**Homo sapiens PROM1 (Prominin-1)**

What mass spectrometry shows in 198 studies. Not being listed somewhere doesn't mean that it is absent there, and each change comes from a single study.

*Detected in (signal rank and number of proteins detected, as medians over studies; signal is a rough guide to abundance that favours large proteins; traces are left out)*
  induced hepatocytes; no. 320 of 5900 (1 study)
  uterine fluid; no. 230 of 2400 (1 study)
  D283 Med cells; no. 520 of 9600 (1 study)
  hepatocyte-like cells; no. 360 of 3300 (1 study)
  patient-derived tumoroids; no. 540 of 6600 (1 study)
  sputum; no. 270 of 1400 (4 studies, 80 to 770)
  mammary xenograft tumor (Homo sapiens with Mus musculus); no. 800 of 8300 (1 study)
  tear fluid; no. 650 of 2700 (6 studies, 260 to 1400)
  bronchoalveolar lavage fluid; no. 550 of 1800 (5 studies, 170 to 2500)
  urine; no. 460 of 1300 (10 studies, middle half 340 to 650)
  saliva; no. 370 of 810 (4 studies, 330 to 500)
  KYSE-270 cells; no. 1200 of 8300 (1 study)
  tear fluid and conjunctival cells; no. 440 of 1100 (1 study)
  SEM cells; no. 1300 of 8100 (1 study)
  amniotic fluid; no. 630 of 1700 (2 studies, 390 to 860)
  sweat; no. 470 of 920 (2 studies, 460 to 480)
  hepatic progenitor cells; no. 920 of 3400 (1 study)
  bronchoalveolar lavage fluid (Homo sapiens with Severe acute respiratory syndrome coronavirus 2); no. 460 of 720 (1 study)
  bile duct; no. 1200 of 4600 (1 study)
  colorectal cancer organoid cells; no. 1300 of 4700 (2 studies, 660 to 1900)
  3D intestinal model; no. 640 of 1100 (1 study)
  ovarian carcinoma; no. 1500 of 4400 (1 study)
  SU.86.86 cells; no. 2000 of 7900 (1 study)
  Caco-2 cells (Homo sapiens with Severe acute respiratory syndrome coronavirus 2); no. 1600 of 5100 (4 studies, 1200 to 3000)
  nasal epithelium ALI culture; no. 1500 of 4300 (1 study)
  ovarian tumor; no. 1900 of 6400 (1 study)
  lentoid bodies; no. 2300 of 8700 (1 study)
  2-cell embryo; no. 1900 of 6100 (1 study)
  CFPAC-1 cells; no. 1200 of 2300 (1 study)
  Hep3B2.1-7 cells; no. 2000 of 6600 (1 study)
  naive pluripotent stem cells; no. 1600 of 4300 (1 study)
  germinal vesicle oocytes; no. 2000 of 6000 (1 study)
  intestinal epithelial cell monolayers; no. 1900 of 5500 (1 study)
  nasal epithelium ALI culture (Homo sapiens with Severe acute respiratory syndrome coronavirus 2); no. 1800 of 4300 (1 study)
  embryoid bodies; no. 2800 of 9500 (1 study)
  blastocyst; no. 2200 of 5800 (1 study)
  Huh7 cells; no. 2600 of 7600 (7 studies, 510 to 4600)
  pancreatic ductal adenocarcinoma xenograft (Homo sapiens with Mus musculus); no. 1600 of 2800 (1 study)
  kidney cortex; no. 2600 of 6200 (1 study)
  enteroids; no. 2700 of 6300 (1 study)
  embryonic stem cells; no. 3000 of 7200 (5 studies, 1800 to 6100)
  colon organoids; no. 2600 of 5400 (2 studies, 1600 to 3500)
  right atrium; no. 2600 of 5300 (1 study)
  MDA-MB-468 cells; no. 2900 of 6700 (3 studies, 1600 to 3000)
  renal proximal tubular epithelial cells; no. 2900 of 6400 (1 study)
  VL-17A cells; no. 2900 of 6100 (1 study)
  kidney; no. 2900 of 6400 (1 study)
  renal proximal tubular epithelial cells (Homo sapiens with BK polyomavirus); no. 3000 of 6400 (1 study)
  Huh7 cells (Homo sapiens with SARS coronavirus); no. 3000 of 6500 (1 study)
  SW1463 cells; no. 3500 of 8600 (1 study)
  KM12SM cells; no. 3100 of 6700 (1 study)
  RS4;11 cells; no. 2900 of 5800 (1 study)
  proximal tubular epithelial cells; no. 3100 of 6400 (1 study)
  NT2-D1 cells; no. 2700 of 4800 (1 study)
  Calu-3 cells (Homo sapiens with Severe acute respiratory syndrome coronavirus 2); no. 3400 of 7400 (3 studies, 2600 to 3700)
  iPSC-derived neural cells; no. 3600 of 8300 (1 study)
  Caco-2 cells; no. 2900 of 5200 (3 studies, 1300 to 3000)
  HT-29 cells; no. 3900 of 9100 (3 studies, 1800 to 3900)
  KM12L4a cells; no. 3100 of 5600 (1 study)
  induced pluripotent stem cells; no. 3700 of 7800 (13 studies, middle half 2800 to 4000)
  kidney tubular epithelial cells; no. 4100 of 9200 (1 study)
  pancreatic tumor; no. 3900 of 8200 (2 studies, 3800 to 4000)
  left atrium; no. 3100 of 5300 (1 study)
  GP2d cells; no. 3500 of 6700 (1 study)
  pancreatic duct-like organoids; no. 3100 of 5200 (2 studies, 2600 to 3700)
  jejunal enteroids; no. 3600 of 6700 (1 study)
  iPSC-derived cardioids; no. 3000 of 4600 (1 study)
  tumor; no. 3600 of 6200 (1 study)
  metastatic pancreatic ductal adenocarcinoma tumor; no. 3900 of 7000 (1 study)
  neural stem cells; no. 4300 of 8400 (2 studies, 3800 to 4700)
  HepG2 cells; no. 4200 of 8200 (4 studies, 3100 to 5400)
  breast; no. 4000 of 7300 (1 study)
  KM12C cells; no. 3900 of 6800 (1 study)
  iPSC-derived astrocytes (Homo sapiens with JC polyomavirus); no. 4100 of 7600 (1 study)
  SNU-423 cells; no. 3900 of 6600 (1 study)
  trophectoderm-like cells; no. 4600 of 8600 (1 study)
  stem cell-derived cerebral organoids; no. 3700 of 5600 (1 study)
  intestinal organoid monolayers (Homo sapiens with microbial community); no. 4000 of 6300 (1 study)
  mobilized peripheral blood CD34+ cells; no. 4600 of 8300 (1 study)
  Calu-3 cells; no. 4400 of 7400 (2 studies, 3500 to 5200)
  neural progenitor cells; no. 4400 of 7500 (2 studies, 3900 to 4900)
  cortical organoids; no. 3900 of 6100 (1 study)
  interventricular septum; no. 3800 of 5400 (1 study)
  CD34+ hematopoietic stem/progenitor cells; no. 4300 of 7000 (1 study)
  cerebral organoids; no. 3800 of 5400 (1 study)
  HCT116 cells; no. 4500 of 7800 (7 studies, 3400 to 5300)
  Huh7 cells (Homo sapiens with MERS coronavirus); no. 4300 of 6900 (1 study)
  Ishikawa cells; no. 4300 of 6800 (1 study)
  lung; no. 4300 of 6700 (2 studies, 3000 to 5700)
  iPSC-derived cardiomyocytes; no. 4900 of 8600 (2 studies, 3700 to 6200)
  SW620 cells; no. 4400 of 6800 (1 study)
  Huh7 cells (Homo sapiens with Severe acute respiratory syndrome coronavirus 2); no. 4800 of 7600 (1 study)
  MIA PaCa-2 cells; no. 5100 of 8600 (1 study)
  SNU-C5 cells; no. 5000 of 8000 (1 study)
  foreskin fibroblasts; no. 5400 of 9000 (1 study)
  SNU-C5 cells (Homo sapiens with Escherichia coli); no. 5400 of 9100 (1 study)
  liver metastasis; no. 4900 of 7000 (1 study)
  gastric cancer cell lines; no. 5100 of 7500 (1 study)
  HEK293 cells; no. 6300 of 11000 (1 study)
  colorectal tumor; no. 6600 of 10000 (1 study)

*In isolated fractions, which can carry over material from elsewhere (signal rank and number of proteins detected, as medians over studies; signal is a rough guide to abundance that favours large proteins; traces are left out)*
  SEM cells, cell surface; no. 19 of 2400 (1 study)
  Caco-2 cells, extracellular vesicles; no. 23 of 1700 (1 study)
  HepG2 cells, mitochondria; no. 37 of 1700 (1 study)
  BEL-1 cells, cell surface; no. 53 of 2300 (1 study)
  amniotic fluid, extracellular vesicles; no. 79 of 3400 (3 studies, 74 to 90)
  saliva, extracellular vesicles; no. 46 of 900 (2 studies, 45 to 46)
  nasal epithelial cells, mucus; no. 100 of 4000 (1 study)
  bronchial epithelial cells, apical secretome; no. 38 of 500 (1 study)
  urine, extracellular vesicles; no. 76 of 1300 (8 studies, middle half 52 to 190)
  bronchial epithelial cells, mucus; no. 130 of 4000 (1 study)
  hippocampus, RIPA buffer extract; no. 150 of 4200 (1 study)
  Caco-2 cells, membranes; no. 180 of 2600 (1 study)
  iPSC-derived astrocytes, extracellular vesicles; no. 230 of 3600 (1 study)
  hippocampus, lysis buffer extract; no. 270 of 4300 (1 study)
  iPSC-derived astrocytes, extracellular vesicles (Homo sapiens with JC polyomavirus); no. 250 of 3600 (1 study)
  COLO 205 cells, extracellular vesicles; no. 230 of 2100 (1 study)
  endometrial tumor, extracellular vesicles; no. 180 of 900 (1 study)
  bronchoalveolar lavage fluid, depleted of abundant proteins; no. 210 of 1200 (2 studies)
  HCT116 cells, extracellular vesicles; no. 280 of 1800 (1 study)
  virions (Zaire ebolavirus with Homo sapiens); no. 410 of 3300 (1 study)
  retina, RIPA buffer extract; no. 500 of 4600 (1 study)
  MDA-MB-468 cells, culture medium; no. 370 of 2400 (1 study)
  LoVo cells, extracellular vesicles; no. 390 of 2000 (1 study)
  Caco-2 cells, culture medium; no. 420 of 2200 (1 study)
  SUP-B15 cells, cell surface; no. 500 of 2300 (1 study)
  HT-29 cells, extracellular vesicles; no. 580 of 2300 (1 study)
  retinal pigment epithelium, mitochondria-enriched fraction; no. 920 of 4100 (1 study)
  pancreatic cancer cell lines, cell surface; no. 970 of 3600 (1 study)
  Huh7 cells, cytoplasm; no. 1300 of 5700 (1 study)

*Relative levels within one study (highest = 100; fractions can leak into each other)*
  HCC1187 cells 100, HCC70 cells 33, BT-549 cells 12, HCC1937 cells 12, down to LCC2 cells 7
  HCC1599 cells 100, HCC2157 cells 48, MDA-MB-468 cells 31, HCC1937 cells 13, down to BT-549 cells 11
  embryonic stem cells 100, embryoid bodies 69, foreskin fibroblasts 35
  SEM cells cell surface 100, BEL-1 cells cell surface 15, SUP-B15 cells cell surface 2, REH cells cell surface 1, down to EBV B lymphoblastoid cells cell surface 1
  RS4;11 cells 100, ME-1 cells 11
  SEM cells 100, MOLT-13 cells 52, MOLT-3 cells 42, Kasumi-10 cells 41, down to REH cells 18
  KYSE-270 cells 100, SU.86.86 cells 55, TT cells 1
  Caco-2 cells membranes 100
  induced pluripotent stem cells 100, iPSC-derived endothelial cells 23
  Huh7 cells 100, Hep3B cells 83, HuH-6 cells 34, HepG2 cells 21, down to SNU-387 cells 4
  Huh7 cells 100, Hep3B cells 82, Huh-6 cells 34, HepG2 cells 20, down to SNU-387 cells 4
  fractions of neural stem cells: nucleus 100, whole 52, cytosol 42

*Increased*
  term vs second trimester gestation, in extracellular vesicles isolated from human amniotic fluid: 3.1× (n=6)
  development group (neonates and infants) vs children and adults, in brain microvessels isolated from post-mortem human cortex: 2.6× (n=10)
  colorectal cancer vs adenoma, in colorectal carcinoma tissue vs colorectal adenoma tissue: 2.5× (n=30)
  neoplastic parenchyma vs histologically healthy acinar parenchyma, in microdissected parenchymal regions of pancreas from pancreatic ductal adenocarcinoma patients: 6.9× (n=9)
  NAA30 knockout vs wild type, in human HAP1 cells: 7.7× (n=4)
  chloroquine vs untreated, both DDI2 knockout, in human Hap1 cells: 3.8× (n=2)
  BRG1 knockout after 8 months vs early time point, in human HCT116 colorectal cancer cells: 1.7× (n=2)
  day 12 of hepatogenic differentiation vs day 0 undifferentiated, in human induced pluripotent stem cells undergoing hepatogenic differentiation: 8.1× (n=4)
  day 12 of HC3X differentiation vs day 0 undifferentiated, in human induced pluripotent stem cells undergoing hepatogenic differentiation: 9× (n=4)
  day 20 of HC3X differentiation vs day 0 undifferentiated, in human induced pluripotent stem cells undergoing hepatogenic differentiation: 4× (n=4)
  HNF4A SUMO consensus motif mutant (K365R, D367A) vs wild type, at day 9, in hepatic progenitor cells (day 9 of differentiation) derived from human embryonic stem cells: 1.6× (n=4)
  10 mM FAC vs untreated, in human Huh7 hepatoma cells: 1.6× (n=4)
  10 mM FAC with copper vs untreated, in human Huh7 hepatoma cells: 1.6× (n=4)
  induced hepatocytes vs iPSCs, both control, in induced hepatocytes differentiated from human iPSCs in culture vs human induced pluripotent stem cells: 6.1× (n=5)
  iPSC 201B7 vs parental dermal fibroblasts, in human induced pluripotent stem cells 201B7 vs human dermal fibroblasts HDF1388 in culture: quantified only in iPSC (n=3)
  day 9 of differentiation vs day 0 iPSCs, in human Ff-I01 iPSCs differentiated into hepatocyte-like cells in 2D culture: 1.8× (n=3)
  day 11 of differentiation vs day 0 iPSCs, in human Ff-I01 iPSCs differentiated into hepatocyte-like cells in 2D culture: 5.8× (n=3)
  day 13 of differentiation vs day 0 iPSCs, in human Ff-I01 iPSCs differentiated into hepatocyte-like cells in 2D culture: 13× (n=3)
  day 17 of differentiation vs day 0 iPSCs, in human Ff-I01 iPSCs differentiated into hepatocyte-like cells in 2D culture: 13× (n=2)
  day 21 of differentiation vs day 0 iPSCs, in human Ff-I01 iPSCs differentiated into hepatocyte-like cells in 2D culture: 7.7× (n=3)
  basal-out suspension culture vs Matrigel culture, both in differentiation medium for 6 days, in human jejunal enteroids derived from adult stem cells: 3.5× (n=4)
  triciribine (24 h) vs DMSO (24 h), in human KASUMI-10 acute lymphoblastic leukemia cells: 1.3× (n=4)
  signet ring carcinoma cells vs non-cancerous epithelial cells, in laser-microdissected cells from formalin-fixed prostate tissue of a patient with signet ring cell carcinoma: quantified only in signet ring cells (n=3)
  day 3 vs day 0 of neuronal induction, 3D culture, in human ReNcell neural stem cells differentiated into neurons: 1.3× (n=2)
  day 8 vs day 0 of neuronal induction, 3D culture, in human ReNcell neural stem cells differentiated into neurons: 1.5× (n=2)
  day 18 vs day 0 of neuronal induction, 3D culture, in human ReNcell neural stem cells differentiated into neurons: 1.6× (n=2)
  6 months after non-surgical periodontal treatment vs before treatment, in saliva of adults with stage III grade C periodontitis: 2× (n=10)
  primary ciliary dyskinesia vs cystic fibrosis before therapy, in sputum of adults and adolescents: 2.9× (n=29)
  ELX/TEZ/IVA treatment vs baseline before treatment, in sputum of people with cystic fibrosis: 1.8× (n=23)
  etoposide-resistant WERI-ETOR vs parental WERI-RB1, in human WERI-RB1 retinoblastoma cells: 2× (n=5)

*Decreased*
  alpha variant SARS-CoV-2 (3 days) vs not infected, in human Calu-3 lung adenocarcinoma cells: 1.3× (n=3)
  differentiated cells vs stem cells, in differentiated epithelial cells of human colon organoids grown in vitro vs stem cells of human colon organoids grown in vitro: 1.9× (n=3)
  cortical organoids (IDMA medium) vs undifferentiated iPSCs, in 10-week cortical organoids differentiated from human induced pluripotent stem cells vs human induced pluripotent stem cells (UCLiOO017-A-1 line): 2.3× (n=3)
  embryoid body differentiation vs undifferentiated stem cells, in embryoid bodies differentiated from human H9 embryonic stem cells vs human H9 embryonic stem cells: 1.4× (n=3)
  embryoid body differentiation vs undifferentiated stem cells, in embryoid bodies differentiated from human HS980 embryonic stem cells vs human HS980 embryonic stem cells: 1.3× (n=3)
  HNF4A DNA-binding domain deletion vs wild type, at day 16, in immature hepatocytes (day 16 of differentiation) derived from human embryonic stem cells: 5.3× (n=4)
  MERS-CoV infection (24 h) vs mock, in human Huh7 hepatoma cells: 1.4× (n=3)
  Zika virus infection vs mock, in empty-vector control cells, in human Huh7.5 hepatoma cells transduced with lentivirus: 1.5× (n=4)
  Ngn2-induced neurons (18 days) vs hiPSCs, in human hiPSC-derived Ngn2-induced neurons vs human hiPSCs: 17× (n=2)
  day 2 vs day 0 of neuronal differentiation, in H9 human embryonic stem cells differentiating into induced neurons by NGN2 induction: 1.7× (n=2)
  day 4 vs day 0 of neuronal differentiation, in H9 human embryonic stem cells differentiating into induced neurons by NGN2 induction: 4× (n=2)
  day 6 vs day 0 of neuronal differentiation, in H9 human embryonic stem cells differentiating into induced neurons by NGN2 induction: 5.4× (n=2)
  day 8 vs day 0 of neuronal differentiation, in H9 human embryonic stem cells differentiating into induced neurons by NGN2 induction: 9.2× (n=2); this study has 2 more such comparisons
  day 40 neurons vs undifferentiated iPSCs, in human iPSC-derived NGN2-induced glial-free excitatory neurons (igNeurons) differentiated from iPSCs: 3.6× (n=3)
  day 7 of neuronal induction vs undifferentiated iPSCs, in human iPSC-derived cells carrying doxycycline-inducible NGN2, cultured feeder-free: 8.8× (n=3)
  day 14 of neuronal induction vs undifferentiated iPSCs, in human iPSC-derived cells carrying doxycycline-inducible NGN2, cultured feeder-free: 5.2× (n=3)
  TNFα and IL-1β stimulation (14 days) vs unstimulated, in small extracellular vesicles from the supernatant of human iPSC-derived astrocytes: 4.1× (n=5)
  day 60 vs day 5 of maturation, wild type, in human iPSC-derived cardiomyocytes: 37× (n=3)
  iPSC-derived endothelial cells (day 21) vs undifferentiated iPSCs, in human iPSC-derived endothelial cells vs human induced pluripotent stem cells: 3.6× (n=3)
  day 3 of neuronal differentiation vs undifferentiated iPSCs, in human KOLF2.1J iPSCs differentiated into neurons in culture: 2.3× (n=5)
  day 7 of neuronal differentiation vs undifferentiated iPSCs, in human KOLF2.1J iPSCs differentiated into neurons in culture: 2.8× (n=5)
  day 10 of neuronal differentiation vs undifferentiated iPSCs, in human KOLF2.1J iPSCs differentiated into neurons in culture: 3.2× (n=5)
  day 21 of neuronal differentiation vs undifferentiated iPSCs, in human KOLF2.1J iPSCs differentiated into neurons in culture: 5.6× (n=5)
  day 4 of differentiation vs day 0 iPSCs, in human Ff-I01 iPSCs differentiated into hepatocyte-like cells in 2D culture: 3.9× (n=2)
  day 7 of differentiation vs day 0 iPSCs, in human Ff-I01 iPSCs differentiated into hepatocyte-like cells in 2D culture: 2.6× (n=3)
  hepatocellular carcinoma vs intrahepatic cholangiocarcinoma on normal liver, in fresh-frozen tumour tissue from patients with liver or bile duct cancers: 4.2× (n=6)
  day 15 of differentiation vs day 0, wild type, in human LUHMES cells differentiated towards neurons in culture: quantified only in WT day 0 (n=3)
  ONECUT2 induction with doxycycline vs uninduced, in human NCI-H510 small cell lung cancer cells with doxycycline-inducible ONECUT2: 2.5× (n=4)
  4 days vs 0 min of differentiation, in human pluripotent stem cells differentiating into cerebral organoids: 1.5× (n=4)
  8 days vs 0 min of differentiation, in human pluripotent stem cells differentiating into cerebral organoids: 1.5× (n=4)
  CKD stage 3 vs healthy controls, in urine of adult people: 5.4× (n=6)
  CKD stage 5 vs healthy controls, in urine of adult people: 25× (n=6)
  CKD stage 5 vs CKD stage 1, in urine of adult people: 12× (n=9)

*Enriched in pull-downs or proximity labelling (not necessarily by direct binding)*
  x-alk-IAA probe with UV vs DMSO vehicle, in neutravidin pull-downs of clicked probe-labeled proteins from human epithelial cancer cells: quantified only in x-alk-IAA UV (n=4)
  x-alk-IAA probe with UV vs without UV, in neutravidin pull-downs of clicked probe-labeled proteins from human epithelial cancer cells: 4.3× (n=4)

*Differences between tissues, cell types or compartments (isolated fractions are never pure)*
  exomeres vs extracellular vesicle pellet, 2D culture, in conditioned medium of human DiFi colorectal cancer cells: 15× lower (n=3)
  supermeres vs extracellular vesicle pellet, 2D culture, in conditioned medium of human DiFi colorectal cancer cells: quantified only in EV pellet 2D (n=3)
  exomeres vs extracellular vesicle pellet, 3D culture, in conditioned medium of human DiFi colorectal cancer cells: 27× lower (n=3)
  supermeres vs extracellular vesicle pellet, 3D culture, in conditioned medium of human DiFi colorectal cancer cells: quantified only in EV pellet 3D (n=3)
  non-vesicular fraction vs small EVs, in conditioned medium of human DiFi colorectal cancer cells grown in a 3D hollow-fiber bioreactor: 64× lower (n=4)
  foreskin fibroblasts vs H9 embryonic stem cells, in Homo sapiens: 2.8× lower (n=3)
  foreskin fibroblasts vs HS980 embryonic stem cells, in Homo sapiens: 1.5× lower (n=3)
  hiPS cells vs HEK293 cells, both carrying inducible KRAB-dCas9, in Homo sapiens: 35× higher (n=3)
  nucleus vs whole cell input, in human neural stem cells: 1.7× higher (n=4)
  nucleus vs cytosol, in human neural stem cells: 2.2× higher (n=4)
  small extracellular vesicles vs cell lysate, in human SW620 colorectal cancer cells: quantified only in SW620 sEV (n=3)

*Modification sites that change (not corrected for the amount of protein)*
  Y852 phosphorylation (O43490): pancreatic tumor vs non-tumor tissue, in human pancreatic tissue: 13× higher (n=15)